Title: COL12A1, Collagen alpha-1(XII) chain in Bos taurus

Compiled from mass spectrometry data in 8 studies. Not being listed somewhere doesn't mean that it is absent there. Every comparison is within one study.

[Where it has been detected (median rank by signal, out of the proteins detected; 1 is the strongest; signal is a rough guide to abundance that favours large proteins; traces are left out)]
  anterior pituitary	rank 64 of 3800 (1 study)
  granulosa cells	rank 110 of 4100 (1 study)
  corpus luteum	rank 770 of 1700 (1 study)
  endometrial epithelial cells	rank 1100 of 1700 (1 study)
  myoblasts	rank 2000 of 4800 (1 study)

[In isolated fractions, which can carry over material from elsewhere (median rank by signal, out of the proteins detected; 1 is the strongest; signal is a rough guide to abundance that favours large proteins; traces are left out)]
  ovarian cortex, decellularized extracellular matrix	rank 18 of 1900 (1 study)
  articular cartilage, culture medium	rank 13 of 470 (1 study)
  ovarian medulla, decellularized extracellular matrix	rank 33 of 2200 (1 study)
  oviduct, decellularized extracellular matrix	rank 45 of 2500 (1 study)
  bone, hydroxylamine extract of residue	rank 35 of 290 (1 study)
  bone, guanidine HCl extract	rank 53 of 620 (1 study)
  bone, hydroxylamine extract	rank 48 of 410 (1 study)
  endometrium, decellularized extracellular matrix	rank 170 of 1900 (1 study)

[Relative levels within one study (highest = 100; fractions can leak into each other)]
  ovarian cortex decellularized extracellular matrix 100, ovarian medulla decellularized extracellular matrix 59, oviduct decellularized extracellular matrix 31, endometrium decellularized extracellular matrix 7

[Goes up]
  estrous cycle day >18 vs day 13-17 (regression), in corpus luteum of German Fleckvieh dairy cows: 23-fold (n=8)

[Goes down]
  TNFα/IL-6/sIL-6R cytokines vs untreated, in culture medium of knee articular cartilage explants from 1-2-week-old calves: 1.8-fold (n=3)
  dexamethasone vs untreated, in culture medium of knee articular cartilage explants from 1-2-week-old calves: 1.9-fold (n=3)
  estrous cycle day 3-4 vs day 1-2, in corpus luteum of German Fleckvieh dairy cows: 3.1-fold (n=8)

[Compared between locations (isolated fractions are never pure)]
  endometrium vs oviduct, in Bos taurus decellularized extracellular matrix: 4.3-fold lower (n=10)
  ovarian cortex vs ovarian medulla, in Bos taurus decellularized extracellular matrix: 1.7-fold higher (n=10)